# CDKN2D – Cyclin-dependent kinase 4 inhibitor D, Homo sapiens [P55273]

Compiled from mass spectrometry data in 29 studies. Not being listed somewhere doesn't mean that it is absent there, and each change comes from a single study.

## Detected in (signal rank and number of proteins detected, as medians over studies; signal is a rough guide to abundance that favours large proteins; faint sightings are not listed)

- blood platelets	no. 2200 of 3700 (2 studies, 1700 to 2700)
- iPSC-derived dopaminergic neurons	no. 3800 of 8800 (1 study)
- Jurkat cells	no. 4100 of 7500 (3 studies, 2000 to 5900)
- NCI-H660 cells	no. 4600 of 9500 (1 study)
- head and neck squamous cell carcinoma tumor	no. 5000 of 9200 (1 study)
- MV4-11 cells	no. 4500 of 7400 (1 study)
- iPSC-derived neurons	no. 4300 of 6600 (1 study)
- cerebral organoids	no. 4900 of 7800 (1 study)
- prefrontal cortex	no. 5500 of 8500 (1 study)

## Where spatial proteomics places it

- cytosol	iNeurons

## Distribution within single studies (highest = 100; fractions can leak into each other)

- HCC70 cells 100, HCC1954 cells 84, BT-549 cells 83, HCC1937 cells 82, down to SK-BR-3 cells 40
- SUM149PT cells 100, HCC1143 cells 75, MDA-MB-157 cells 67, HCC38 cells 50, down to T47D cells 39
- MDA-MB-468 cells 100, HCC1937 cells 67, HCC1599 cells 66, BT-549 cells 55, down to SUM185PE cells 39
- Jurkat cells 100, HPB-ALL cells 87, COG-LL-317 cells 84, MOLT-3 cells 82, down to COG-LL-394h cells 19

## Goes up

- cortical organoids (IDMA medium) vs undifferentiated iPSCs — 10-week cortical organoids differentiated from human induced pluripotent stem cells vs human induced pluripotent stem cells (UCLiOO017-A-1 line) — quantified only in IDMA organoid (n=3)
- covalent PIN1 inhibitor CL71 vs DMSO — cultured human cells — 1.4× (n=2)
- FBL knockdown vs scrambled control, 48 h — cultured human cells — 1.8× (n=3)
- auxin-induced UPF1 depletion (12 h) vs DMSO — human HCT116 cells with auxin-inducible degron-tagged UPF1 — 1.5× (n=3)
- auxin-induced UPF1 depletion (18 h) vs DMSO — human HCT116 cells with auxin-inducible degron-tagged UPF1 — 1.6× (n=5)
- MG132 vs DMSO in complete medium — human HEK293T cells — 7.2× (n=4)
- MLN4924 vs DMSO in complete medium — human HEK293T cells — 5.1× (n=4)
- MG132 vs DMSO in cysteine-free medium — human HEK293T cells — 5.3× (n=4)
- MLN4924 vs DMSO in cysteine-free medium — human HEK293T cells — 3.7× (n=4)
- Ngn2-induced neurons (18 days) vs hiPSCs — human hiPSC-derived Ngn2-induced neurons vs human hiPSCs — quantified only in iN neurons (n=2)
- 9 days of differentiation vs undifferentiated iPSCs — human iPSC-derived NGN2-induced glial-free excitatory neurons (igNeurons) differentiated from iPSCs — quantified only in Day 9 (n=3)
- day 21 vs day 15 of differentiation — human iPSC-derived NGN2-induced glial-free excitatory neurons (igNeurons) differentiated from iPSCs — 1.6× (n=3)
- day 40 neurons vs undifferentiated iPSCs — human iPSC-derived NGN2-induced glial-free excitatory neurons (igNeurons) differentiated from iPSCs — quantified only in Day 40 (n=3)
- day 14 of neuronal induction vs undifferentiated iPSCs — human iPSC-derived cells carrying doxycycline-inducible NGN2, cultured feeder-free — quantified only in Day 14 neurons (n=3)
- CTCF degradation by IAA (24 h) vs untreated — human SEM B-cell acute lymphoblastic leukemia cells carrying an auxin-inducible degron on CTCF — 1.3× (n=3)
- CTCF degradation by IAA (48 h) vs untreated — human SEM B-cell acute lymphoblastic leukemia cells carrying an auxin-inducible degron on CTCF — 1.5× (n=3)

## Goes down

- vemurafenib (24 h) vs untreated — human A375 melanoma cells — 3.3× (n=3)
- gefitinib (48 h) vs untreated, both with control siRNA — human A431 epidermoid carcinoma cells — 1.4× (n=3)
- cysteine-free medium vs complete medium (24 h) — human HEK293T cells — 3× (n=4)
- 10-fold excess cysteine vs complete medium (24 h) — human HEK293T cells — 2.8× (n=4)
- activation for 18 h vs unstimulated — human Jurkat T cells — 1.8× (n=3)
- triciribine (24 h) vs DMSO (24 h) — human KASUMI-10 acute lymphoblastic leukemia cells — 1.3× (n=4)
- triciribine (24 h) vs DMSO (24 h) — human KASUMI-2 acute lymphoblastic leukemia cells — 1.3× (n=4)
- WEHI-092 (10 µM, 24 h) vs DMSO — human MDA-MB-231 breast cancer cells — 1.6× (n=5)
- WEHI-092 (24 h) vs DMSO — human MDA-MB-231 breast cancer cells — 1.6× (n=5)
- compound T (48 h) vs DMSO — human NCI-H660 cells — 3.8× (n=3)